Blanks (blanks) in Drosophila melanogaster

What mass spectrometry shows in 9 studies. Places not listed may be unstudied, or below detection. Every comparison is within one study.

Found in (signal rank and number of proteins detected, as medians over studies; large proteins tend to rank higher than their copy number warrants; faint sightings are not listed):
S2R+ cells [no. 92 of 4200 (1 study)]
testis [no. 230 of 5700 (1 study)]
S2 cells [no. 360 of 1400 (1 study)]
S2 cells (Drosophila melanogaster with Cricket paralysis virus) [no. 420 of 1400 (1 study)]
prepupa [no. 2400 of 6900 (1 study)]
larva [no. 3200 of 5100 (2 studies, 2800 to 3600)]

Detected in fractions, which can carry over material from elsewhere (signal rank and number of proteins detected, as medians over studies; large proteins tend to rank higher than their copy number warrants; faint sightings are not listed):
L2-4 cells, membranes [no. 96 of 3900 (1 study)]
L2-4 cells, cytoplasm [no. 98 of 3300 (1 study)]
S2 cells, lipid droplets [no. 160 of 4100 (1 study)]
L2-4 cells, final pellet [no. 150 of 3300 (1 study)]

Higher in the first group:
whole third instar Drosophila melanogaster larvae; heterozygous dilp1 mutation vs mtDNA mutator alone: 3.2x (n=4)

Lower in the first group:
whole third instar Drosophila melanogaster larvae; POLγ exonuclease-deficient mtDNA mutator vs tamas wild-type control: 3.4x (n=4)
Drosophila melanogaster prepupae; Lsp2 knockdown vs control: 17x (n=6)

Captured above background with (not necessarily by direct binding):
anti-FLAG pull-downs from Drosophila melanogaster S2 cells; Flag-Blanks pull-down vs untagged parental cells: 250x (n=3)
nucleic acid affinity pull-downs from lysates of Drosophila melanogaster S2 cells; poly(I:C) vs poly(C): 18x (n=4)
nucleic acid affinity pull-downs from lysates of Drosophila melanogaster S2 cells; poly(A:U) vs poly(U): 28x (n=3)
nucleic acid affinity pull-downs from lysates of Drosophila melanogaster S2 cells; double-stranded ISD vs single-stranded ISD DNA: 3.1x (n=3)